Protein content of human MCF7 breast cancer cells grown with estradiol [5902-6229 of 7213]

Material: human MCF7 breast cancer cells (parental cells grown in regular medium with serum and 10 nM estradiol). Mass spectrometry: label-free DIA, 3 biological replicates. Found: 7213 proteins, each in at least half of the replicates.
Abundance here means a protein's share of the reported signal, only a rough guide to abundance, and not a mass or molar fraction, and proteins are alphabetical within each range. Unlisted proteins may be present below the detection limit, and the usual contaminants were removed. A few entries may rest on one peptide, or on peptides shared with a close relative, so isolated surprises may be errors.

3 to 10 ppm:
gene name	description
AASS	Alpha-aminoadipic semialdehyde synthase, mitochondrial
ABCC5	ATP-binding cassette sub-family C member 5
ABL1	Tyrosine-protein kinase ABL1
ABL2	Tyrosine-protein kinase ABL2
ABLIM1	Actin-binding LIM protein 1
ACAD11	Acyl-CoA dehydrogenase family member 11
ACBD6	Acyl-CoA-binding domain-containing protein 6
ADA	Adenosine deaminase
ADCK1	AarF domain-containing protein kinase 1
AMBRA1	Activating molecule in BECN1-regulated autophagy protein 1
ANAPC11	Anaphase-promoting complex subunit 11
ANKRD16	Ankyrin repeat domain-containing protein 16
AP5B1	AP-5 complex subunit beta-1
AP5S1	AP-5 complex subunit sigma-1
APAF1	Apoptotic protease-activating factor 1
AREG	Amphiregulin
ARF3	ADP-ribosylation factor 3
ARFGEF3	Brefeldin A-inhibited guanine nucleotide-exchange protein 3
ARHGEF11	Rho guanine nucleotide exchange factor 11
ARHGEF17	Rho guanine nucleotide exchange factor 17
ARHGEF26	Rho guanine nucleotide exchange factor 26
ARID4A	AT-rich interactive domain-containing protein 4A
ARID4B	AT-rich interactive domain-containing protein 4B
ARL2BP	ADP-ribosylation factor-like protein 2-binding protein
ARSB	Arylsulfatase B
ATAD2B	ATPase family AAA domain-containing protein 2B
ATF1	Cyclic AMP-dependent transcription factor ATF-1
ATP5F1D	ATP synthase F(1) complex subunit delta, mitochondrial
ATP7A	Copper-transporting ATPase 1
ATR	Serine/threonine-protein kinase ATR
ATRN	Attractin
AUH	Methylglutaconyl-CoA hydratase, mitochondrial
B3GALT6	Beta-1,3-galactosyltransferase 6
BANP	Protein BANP
BAZ2A	Bromodomain adjacent to zinc finger domain protein 2A
BCAS1	Breast carcinoma-amplified sequence 1
BMP2K	BMP-2-inducible protein kinase
BNIP2	BCL2/adenovirus E1B 19 kDa protein-interacting protein 2
BRD9	Bromodomain-containing protein 9
BRF1	Transcription factor IIIB 90 kDa subunit
BRPF1	Peregrin
BSPRY	B box and SPRY domain-containing protein
BTBD1	BTB/POZ domain-containing protein 1
BTN2A1	Butyrophilin subfamily 2 member A1
C15orf39	Uncharacterized protein C15orf39
C2CD2L	Phospholipid transfer protein C2CD2L
C2orf69	Mitochondrial protein C2orf69
C6orf120	UPF0669 protein C6orf120
C9orf40	Uncharacterized protein C9orf40
CAMKMT	Calmodulin-lysine N-methyltransferase
CCDC167	Coiled-coil domain-containing protein 167
CCDC186	Coiled-coil domain-containing protein 186
CCNT2	Cyclin-T2
CDK5RAP1	Mitochondrial tRNA methylthiotransferase CDK5RAP1
CDS1	Phosphatidate cytidylyltransferase 1
CDT1	DNA replication factor Cdt1
CENPU	Centromere protein U
CERCAM	Inactive glycosyltransferase 25 family member 3
CHD6	Chromodomain-helicase-DNA-binding protein 6
CISD3	CDGSH iron-sulfur domain-containing protein 3, mitochondrial
CLDND1	Claudin domain-containing protein 1
CLEC16A	Protein CLEC16A
CLEC3A	C-type lectin domain family 3 member A
CLK2	Dual specificity protein kinase CLK2
CNPY4	Protein canopy homolog 4
CSNK1E	Casein kinase I isoform epsilon
CSNK1G3	Casein kinase I isoform gamma-3
CTNND2	Catenin delta-2
CWF19L2	CWF19-like protein 2
DAAM1	Disheveled-associated activator of morphogenesis 1
DCAKD	Dephospho-CoA kinase domain-containing protein
DCDC2	Doublecortin domain-containing protein 2
DDX60	Probable ATP-dependent RNA helicase DDX60
DFFB	DNA fragmentation factor subunit beta
DGKQ	Diacylglycerol kinase theta
DHX34	Probable ATP-dependent RNA helicase DHX34
DNAJC30	DnaJ homolog subfamily C member 30, mitochondrial
DOCK6	Dedicator of cytokinesis protein 6
DPH7	Diphthine methyltransferase
EFR3A	Protein EFR3 homolog A
EHD3	EH domain-containing protein 3
EHHADH	Peroxisomal bifunctional enzyme
EIF2AK1	Eukaryotic translation initiation factor 2-alpha kinase 1
EIF2AK3	Eukaryotic translation initiation factor 2-alpha kinase 3
EIF2B4	Translation initiation factor eIF-2B subunit delta
ELL	RNA polymerase II elongation factor ELL
EPC2	Enhancer of polycomb homolog 2
ERBB3	Receptor tyrosine-protein kinase erbB-3
ERCC6	Chimeric ERCC6-PGBD3 protein
ESR1	Estrogen receptor
ETFRF1	Electron transfer flavoprotein regulatory factor 1
F10	Coagulation factor X
FAM107B	Protein FAM107B
FAM117A	Protein FAM117A
FAM118A	Protein FAM118A
FAM118B	Protein FAM118B
FAM174B	Membrane protein FAM174B
FAM241A	Uncharacterized protein FAM241A
FAM3A	Protein FAM3A
FASTKD5	FAST kinase domain-containing protein 5, mitochondrial
FBXO44	F-box only protein 44
FBXW11	F-box/WD repeat-containing protein 11
FCHSD2	F-BAR and double SH3 domains protein 2
FERMT1	Fermitin family homolog 1
FEZ2	Fasciculation and elongation protein zeta-2
FHL1	Four and a half LIM domains protein 1
FHL2	Four and a half LIM domains protein 2
FIZ1	Flt3-interacting zinc finger protein 1
FN1	Fibronectin
FNDC3B	Fibronectin type III domain-containing protein 3B
FOXJ2	Forkhead box protein J2
FOXO3	Forkhead box protein O3
FPGS	Folylpolyglutamate synthase, mitochondrial
FTH1	Ferritin heavy chain
GAB2	GRB2-associated-binding protein 2
GALT	Galactose-1-phosphate uridylyltransferase
GCH1	GTP cyclohydrolase 1
GEN1	Flap endonuclease GEN homolog 1
GLB1L2	Beta-galactosidase-1-like protein 2
GMIP	GEM-interacting protein
GORASP1	Golgi reassembly-stacking protein 1
GPATCH11	G patch domain-containing protein 11
GPC4	Glypican-4
GPRIN1	G protein-regulated inducer of neurite outgrowth 1
GPSM2	G-protein-signaling modulator 2
GRAMD4	GRAM domain-containing protein 4
GTSE1	G2 and S phase-expressed protein 1
H2BC26	Histone H2B type 3-B
H6PD	GDH/6PGL endoplasmic bifunctional protein
HACD2	Very-long-chain (3R)-3-hydroxyacyl-CoA dehydratase 2
HECTD4	Probable E3 ubiquitin-protein ligase HECTD4
HENMT1	Small RNA 2'-O-methyltransferase
HERPUD2	Homocysteine-responsive endoplasmic reticulum-resident ubiquitin-like domain member 2 protein
HIGD2A	HIG1 domain family member 2A, mitochondrial
HMGCR	3-hydroxy-3-methylglutaryl-coenzyme A reductase
HOMER3	Homer protein homolog 3
HPGD	15-hydroxyprostaglandin dehydrogenase [NAD(+)]
HSD3B7	3 beta-hydroxysteroid dehydrogenase type 7
HSPA12A	Heat shock 70 kDa protein 12A
HSPA1L	Heat shock 70 kDa protein 1-like
ICA1	Islet cell autoantigen 1
ICOSLG	ICOS ligand
IFT43	Intraflagellar transport protein 43 homolog
IFT81	Intraflagellar transport protein 81 homolog
IL17RA	Interleukin-17 receptor A
INO80	Chromatin-remodeling ATPase INO80
INPP5K	Inositol polyphosphate 5-phosphatase K
ITFG2	KICSTOR complex protein ITFG2
ITM2B	Integral membrane protein 2B
ITPKC	Inositol-trisphosphate 3-kinase C
ITSN1	Intersectin-1
KATNAL1	Katanin p60 ATPase-containing subunit A-like 1
KCTD10	BTB/POZ domain-containing adapter for CUL3-mediated RhoA degradation protein 3
KCTD18	BTB/POZ domain-containing protein KCTD18
KDM6A	Lysine-specific demethylase 6A
KIAA0513	Uncharacterized protein KIAA0513
KIF14	Kinesin-like protein KIF14
KLHL12	Kelch-like protein 12
KMT2B	Histone-lysine N-methyltransferase 2B
KNL1	Outer kinetochore KNL1 complex subunit KNL1
L1CAM	Neural cell adhesion molecule L1
L3HYPDH	Trans-3-hydroxy-L-proline dehydratase
LDOC1	Protein LDOC1
LENG8	Leukocyte receptor cluster member 8
LGALSL	Galectin-related protein
LIMD2	LIM domain-containing protein 2
LIN37	Protein lin-37 homolog
LMBRD1	Lysosomal cobalamin transport escort protein LMBD1
LPCAT2	Lysophosphatidylcholine acyltransferase 2
LRP8	Low-density lipoprotein receptor-related protein 8
LYSMD3	LysM and putative peptidoglycan-binding domain-containing protein 3
MACIR	Macrophage immunometabolism regulator
MAN2B2	Epididymis-specific alpha-mannosidase
MARF1	Meiosis regulator and mRNA stability factor 1
MB21D2	Nucleotidyltransferase MB21D2
MBD1	Methyl-CpG-binding domain protein 1
MCUR1	Mitochondrial calcium uniporter regulator 1
MFAP3	Microfibril-associated glycoprotein 3
MGAT4A	Alpha-1,3-mannosyl-glycoprotein 4-beta-N-acetylglucosaminyltransferase A
MICALL1	MICAL-like protein 1
MISP3	Uncharacterized protein MISP3
MPV17	Mitochondrial inner membrane protein Mpv17
MRC2	C-type mannose receptor 2
MTERF4	Transcription termination factor 4, mitochondrial
MTO1	Protein MTO1 homolog, mitochondrial
MYO19	Unconventional myosin-XIX
NANP	N-acylneuraminate-9-phosphatase
NASP	Nuclear autoantigenic sperm protein
NDOR1	NADPH-dependent diflavin oxidoreductase 1
NF1	Neurofibromin
NFRKB	Nuclear factor related to kappa-B-binding protein
NLRX1	NLR family member X1
NPDC1	Neural proliferation differentiation and control protein 1
NQO2	Ribosyldihydronicotinamide dehydrogenase [quinone]
NRM	Nurim
NSD2	Histone-lysine N-methyltransferase NSD2
NSD3	Histone-lysine N-methyltransferase NSD3
NSMCE3	Non-structural maintenance of chromosomes element 3 homolog
OPTN	Optineurin
ORC6	Origin recognition complex subunit 6
OXNAD1	Oxidoreductase NAD-binding domain-containing protein 1
PACC1	Proton-activated chloride channel
PARP4	Protein mono-ADP-ribosyltransferase PARP4
PARVB	Beta-parvin
PCGF5	Polycomb group RING finger protein 5
PCMTD2	Protein-L-isoaspartate O-methyltransferase domain-containing protein 2
PDLIM3	PDZ and LIM domain protein 3
PDSS1	All trans-polyprenyl-diphosphate synthase PDSS1
PHAF1	Phagosome assembly factor 1
PHLPP2	PH domain leucine-rich repeat-containing protein phosphatase 2
PIGBOS1	Protein PIGBOS1
PIGQ	Phosphatidylinositol N-acetylglucosaminyltransferase subunit Q
PKP4	Plakophilin-4
PLEKHA3	Pleckstrin homology domain-containing family A member 3
PLEKHA5	Pleckstrin homology domain-containing family A member 5
PMM1	Phosphomannomutase 1
PNMA1	Paraneoplastic antigen Ma1
POLR2D	DNA-directed RNA polymerase II subunit RPB4
POLR2M	DNA-directed RNA polymerase II subunit GRINL1A, isoforms 4/5
POMK	Protein O-mannose kinase
POP5	Ribonuclease P/MRP protein subunit POP5
PPP1R16A	Protein phosphatase 1 regulatory subunit 16A
PRDM10	PR domain zinc finger protein 10
PRICKLE3	Prickle planar cell polarity protein 3
PRKAR2B	cAMP-dependent protein kinase type II-beta regulatory subunit
PSMC3IP	Homologous-pairing protein 2 homolog
PTPN12	Tyrosine-protein phosphatase non-receptor type 12
QSER1	Glutamine and serine-rich protein 1
RBL1	Retinoblastoma-like protein 1
RBM41	RNA-binding protein 41
RCCD1	RCC1 domain-containing protein 1
RINT1	RAD50-interacting protein 1
RNASEL	2-5A-dependent ribonuclease
RNF149	E3 ubiquitin-protein ligase RNF149
ROGDI	Protein rogdi homolog
RPS6KA5	Ribosomal protein S6 kinase alpha-5
RXYLT1	Ribitol-5-phosphate xylosyltransferase 1
SBF1	Myotubularin-related protein 5
SECISBP2	Selenocysteine insertion sequence-binding protein 2
SGTA	Small glutamine-rich tetratricopeptide repeat-containing protein alpha
SH2D4A	SH2 domain-containing protein 4A
SHQ1	Protein SHQ1 homolog
SIRT6	NAD-dependent protein deacylase sirtuin-6
SKA2	Spindle and kinetochore-associated protein 2
SLBP	Histone RNA hairpin-binding protein
SLC25A25	Mitochondrial adenyl nucleotide antiporter SLC25A25
SLC25A28	Mitoferrin-2
SLC27A1	Long-chain fatty acid transport protein 1
SLC2A10	Solute carrier family 2, facilitated glucose transporter member 10
SLCO4C1	Solute carrier organic anion transporter family member 4C1
SMYD2	N-lysine methyltransferase SMYD2
SNAP47	Synaptosomal-associated protein 47
SNX18	Sorting nexin-18
SPG11	Spatacsin
SPIRE1	Protein spire homolog 1
SRGAP1	SLIT-ROBO Rho GTPase-activating protein 1
STARD13	StAR-related lipid transfer protein 13
STARD4	StAR-related lipid transfer protein 4
STRADA	STE20-related kinase adapter protein alpha
STX10	Syntaxin-10
STXBP4	Syntaxin-binding protein 4
STXBP5	Syntaxin-binding protein 5
SUPT20H	Transcription factor SPT20 homolog
SUPT7L	STAGA complex 65 subunit gamma
SYNJ1	Synaptojanin-1
SYS1	Protein SYS1 homolog
SYT12	Synaptotagmin-12
TAF5L	TAF5-like RNA polymerase II p300/CBP-associated factor-associated factor 65 kDa subunit 5L
TBC1D30	TBC1 domain family member 30
TBPL1	TATA box-binding protein-like 1
TDRD7	Tudor domain-containing protein 7
TEPSIN	AP-4 complex accessory subunit Tepsin
TEX30	Testis-expressed protein 30
TFPT	TCF3 fusion partner
TLE5	TLE family member 5
TMEM102	Transmembrane protein 102
TMEM131	Transmembrane protein 131
TMEM147	BOS complex subunit TMEM147
TMEM177	Transmembrane protein 177
TMEM184A	Transmembrane protein 184A
TMEM184C	Transmembrane protein 184C
TMEM231	Transmembrane protein 231
TMEM238	Transmembrane protein 238
TMEM38B	Trimeric intracellular cation channel type B
TMEM59	Transmembrane protein 59
TMUB2	Transmembrane and ubiquitin-like domain-containing protein 2
TNRC6B	Trinucleotide repeat-containing gene 6B protein
TOP3B	DNA topoisomerase 3-beta-1
TPM1	Tropomyosin alpha-1 chain
TRAF4	TNF receptor-associated factor 4
TRAF7	E3 ubiquitin-protein ligase TRAF7
TRIM21	E3 ubiquitin-protein ligase TRIM21
TRIM32	E3 ubiquitin-protein ligase TRIM32
TRMT10A	tRNA methyltransferase 10 homolog A
TRNAU1AP	tRNA selenocysteine 1-associated protein 1
TROAP	Tastin
TTC33	Tetratricopeptide repeat protein 33
TTC39C	Tetratricopeptide repeat protein 39C
TUBGCP4	Gamma-tubulin complex component 4
TUFT1	Tuftelin
UBL7	Ubiquitin-like protein 7
UBTD2	Ubiquitin domain-containing protein 2
ULK1	Serine/threonine-protein kinase ULK1
UPK3BL1/UPK3BL2	Uroplakin-3b-like protein 1
UPRT	Uracil phosphoribosyltransferase homolog
V9GY48	Zinc finger CCCH-type with G patch domain-containing protein
VCPKMT	Protein N-lysine methyltransferase METTL21D
VNN1	Pantetheinase
VRK2	Serine/threonine-protein kinase VRK2
WDR7	WD repeat-containing protein 7
WDR76	WD repeat-containing protein 76
WDR83	WD repeat domain-containing protein 83
WIPI1	WD repeat domain phosphoinositide-interacting protein 1
WWP1	NEDD4-like E3 ubiquitin-protein ligase WWP1
YBEY	Endoribonuclease YbeY
ZCRB1	Zinc finger CCHC-type and RNA-binding motif-containing protein 1
ZDHHC4	Palmitoyltransferase ZDHHC4
ZER1	Protein zer-1 homolog
ZFP36L2	mRNA decay activator protein ZFP36L2
ZMIZ1	Zinc finger MIZ domain-containing protein 1
ZMYM1	Zinc finger MYM-type protein 1
ZNF281	Zinc finger protein 281
ZNF384	Zinc finger protein 384
ZNF48	Zinc finger protein 48
ZNF511	Zinc finger protein 511
ZNF512	Zinc finger protein 512
ZNF574	Zinc finger protein 574
ZNG1F	Zinc-regulated GTPase metalloprotein activator 1F